Chlamydomonas reinhardtii CHLRE_09g388500v5 (Rubisco LSMT substrate-binding domain-containing protein)

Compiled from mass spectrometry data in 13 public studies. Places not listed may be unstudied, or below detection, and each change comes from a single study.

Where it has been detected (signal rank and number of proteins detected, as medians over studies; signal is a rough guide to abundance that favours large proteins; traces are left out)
cultured cells [no. 1400 of 3000 (11 studies, middle half 1100 to 1500)]

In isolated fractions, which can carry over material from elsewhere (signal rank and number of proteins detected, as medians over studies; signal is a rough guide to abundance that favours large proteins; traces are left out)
cultured cells, extracellular vesicles [no. 330 of 1400 (1 study)]

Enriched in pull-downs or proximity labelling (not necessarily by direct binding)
HA-tagged uS3 pull-down (chloramphenicol) vs wild-type untagged control pull-down, in anti-HA pull-downs from Chlamydomonas reinhardtii cells: 9.4-fold (n=3)